**Trypanosoma cruzi N-acetylglucosamine-6-phosphate deacetylase-like protein, putative (Tc00.1047053506507.10)**

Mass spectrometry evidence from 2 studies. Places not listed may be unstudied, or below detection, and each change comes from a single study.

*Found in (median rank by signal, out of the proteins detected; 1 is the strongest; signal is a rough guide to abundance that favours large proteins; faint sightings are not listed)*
  epimastigotes: rank 670 of 7500 (1 study)
  cultured cells: rank 440 of 1900 (1 study)
  trypomastigotes: rank 880 of 3400 (1 study)
  cultured cells: rank 960 of 1900 (1 study)
  amastigotes: rank 1800 of 4700 (1 study)

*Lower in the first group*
  amastigote vs epimastigote stage, in Trypanosoma cruzi CL Brener parasites: 3.6× (n=8)